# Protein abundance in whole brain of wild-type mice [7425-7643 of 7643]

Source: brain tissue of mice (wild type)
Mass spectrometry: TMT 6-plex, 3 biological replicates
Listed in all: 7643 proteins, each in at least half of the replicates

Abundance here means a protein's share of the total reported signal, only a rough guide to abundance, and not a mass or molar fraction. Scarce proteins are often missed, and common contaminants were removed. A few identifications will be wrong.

| Gene | Amount (ppm) |
| --- | --- |
| Mkrn1 | 2.8 |
| Mterf4 | 2.7 |
| Rbfox2 | 2.7 |
| Ppm1d | 2.7 |
| Tnxb | 2.7 |
| Csnk1g2 | 2.7 |
| Pomk | 2.7 |
| Jade2 | 2.7 |
| Cactin | 2.7 |
| Kcnd1 | 2.7 |
| Neto1 | 2.7 |
| Tma16 | 2.7 |
| Atm | 2.7 |
| Zbtb2 | 2.7 |
| Pde11a | 2.7 |
| H2-Q10 | 2.7 |
| Hdac8 | 2.7 |
| Slc25a31 | 2.6 |
| Nbn | 2.6 |
| Pld5 | 2.6 |
| Dnlz | 2.6 |
| Mllt3 | 2.6 |
| Hmox1 | 2.6 |
| Pcolce | 2.6 |
| Epm2a | 2.6 |
| Acta1 | 2.6 |
| Spout1 | 2.6 |
| Klhdc10 | 2.6 |
| Morf4l2 | 2.6 |
| Ldlr | 2.6 |
| Dnajc17 | 2.5 |
| Fv1 | 2.5 |
| Tmem151a | 2.5 |
| Rcbtb2 | 2.5 |
| Slfn5 | 2.5 |
| Mapk11 | 2.5 |
| Dipk2a | 2.5 |
| Fstl4 | 2.5 |
| Rfx1 | 2.5 |
| Klc3 | 2.5 |
| Slc43a1 | 2.5 |
| Polg | 2.5 |
| Alox12 | 2.5 |
| Pdlim3 | 2.5 |
| Tgfbi | 2.4 |
| Ppfibp1 | 2.4 |
| Pomgnt1 | 2.4 |
| N4bp2l2 | 2.4 |
| Dapk2 | 2.4 |
| Snx33 | 2.4 |
| Frzb | 2.4 |
| Ydjc | 2.4 |
| Psmb10 | 2.4 |
| Ctdspl | 2.4 |
| Tdp1 | 2.3 |
| Imp3 | 2.3 |
| Pusl1 | 2.3 |
| Gal3st3 | 2.3 |
| Ccdc88c | 2.3 |
| Tmem231 | 2.3 |
| Prkx | 2.3 |
| Klhl42 | 2.3 |
| Neurod2 | 2.3 |
| Slc7a3 | 2.3 |
| Surf2 | 2.2 |
| Tf | 2.2 |
| Vps37d | 2.2 |
| Zfp941 | 2.2 |
| Dnaaf5 | 2.2 |
| Cacna1g | 2.2 |
| Ankrd13c | 2.2 |
| Tnrc6c | 2.2 |
| Prcp | 2.2 |
| Tsga10 | 2.2 |
| Wbscr16 | 2.2 |
| Aldh1a7 | 2.2 |
| Trim41 | 2.2 |
| Raver1 | 2.2 |
| Nupl2 | 2.2 |
| Usp6nl | 2.2 |
| Fra10ac1 | 2.1 |
| Kcnh3 | 2.1 |
| Josd2 | 2.1 |
| Pfkfb4 | 2.1 |
| Tubg2 | 2.1 |
| Pml | 2.1 |
| Tmem178a | 2.1 |
| Rpusd3 | 2 |
| St6galnac5 | 2 |
| Q31173 | 2 |
| Hcn4 | 2 |
| Alkbh5 | 2 |
| Pxn | 2 |
| Atn1 | 2 |
| Tprkb | 2 |
| Alkbh7 | 2 |
| Klhl8 | 2 |
| St3gal2 | 2 |
| Rbm42 | 2 |
| Hdac10 | 2 |
| Sufu | 2 |
| Tarbp2 | 2 |
| Zfp91 | 2 |
| Abhd1 | 2 |
| Map3k11 | 1.9 |
| Gpatch11 | 1.9 |
| Fjx1 | 1.9 |
| Ppcdc | 1.9 |
| Crp | 1.9 |
| Trip6 | 1.9 |
| Lrtm2 | 1.9 |
| Ehmt2 | 1.9 |
| Sac3d1 | 1.9 |
| Ndor1 | 1.9 |
| Lipt1 | 1.8 |
| Ccdc97 | 1.8 |
| Olfml3 | 1.8 |
| Exosc4 | 1.8 |
| Mtss1l | 1.8 |
| Selenop | 1.8 |
| Alg14 | 1.8 |
| Cblb | 1.8 |
| Fbxl19 | 1.8 |
| Vrk3 | 1.7 |
| Tmem25 | 1.7 |
| Trmt10a | 1.7 |
| Casd1 | 1.7 |
| Aatf | 1.7 |
| Panx1 | 1.7 |
| Tfpt | 1.7 |
| Taf7 | 1.7 |
| Dnmt3a | 1.7 |
| C7 | 1.7 |
| Drosha | 1.6 |
| Dis3l | 1.6 |
| Nap1l2 | 1.6 |
| Nfatc1 | 1.6 |
| Hmgxb4 | 1.6 |
| Pcdhb14 | 1.6 |
| Zfpm2 | 1.6 |
| Ggnbp2 | 1.6 |
| Nrsn2 | 1.6 |
| Usp53 | 1.6 |
| Sntg1 | 1.5 |
| Gpr123 | 1.5 |
| Ptgis | 1.5 |
| Necab3 | 1.5 |
| Chst12 | 1.5 |
| USF1 | 1.5 |
| Tmem115 | 1.5 |
| Wdfy2 | 1.5 |
| Msl2 | 1.5 |
| Tmem67 | 1.5 |
| Aptx | 1.5 |
| Alas1 | 1.4 |
| Ep300 | 1.4 |
| Acvr2a | 1.4 |
| Mnt | 1.4 |
| Utp15 | 1.4 |
| Fmod | 1.4 |
| Neu4 | 1.4 |
| Dock8 | 1.4 |
| Vav2 | 1.3 |
| Ap1m2 | 1.3 |
| Uimc1 | 1.3 |
| Gm6498 | 1.3 |
| Neu3 | 1.3 |
| Cdadc1 | 1.3 |
| Tmem259 | 1.3 |
| Poglut3 | 1.3 |
| Elmod3 | 1.2 |
| Wrap53 | 1.2 |
| P2ry13 | 1.2 |
| Urb1 | 1.2 |
| Scoc | 1.2 |
| Icoslg | 1.2 |
| Ppp1r13l | 1.2 |
| Znf511 | 1.1 |
| Itgb3 | 1.1 |
| Rpp25 | 1.1 |
| Smad2 | 1.1 |
| Pdgfra | 1.1 |
| Csgalnact1 | 1.1 |
| Polr3d | 1 |
| Lbh | 1 |
| Fzd3 | 1 |
| Abcd4 | 0.99 |
| Ints14 | 0.98 |
| Slc35f1 | 0.98 |
| C030046E11Rik | 0.97 |
| Armc9 | 0.96 |
| Cyp27a1 | 0.94 |
| Slc35e1 | 0.94 |
| Pdp2 | 0.93 |
| R3hcc1l | 0.89 |
| Phf10 | 0.88 |
| Gtdc1 | 0.88 |
| Crh | 0.87 |
| Ttc21a | 0.83 |
| Noc3l | 0.83 |
| Ap5b1 | 0.82 |
| Dap | 0.74 |
| Ctsc | 0.73 |
| Dusp19 | 0.72 |
| Thada | 0.72 |
| Lbp | 0.7 |
| Polr3e | 0.65 |
| Sqle | 0.64 |
| Nek3 | 0.64 |
| Otof | 0.64 |
| Ap4b1 | 0.58 |
| Cep41 | 0.58 |
| Rexo1 | 0.57 |
| B9d2 | 0.51 |
| Ttc28 | 0.5 |
| Cep68 | 0.5 |
| R3hcc1 | 0.39 |
| Rfx2 | 0.34 |
| Mak16 | 0.17 |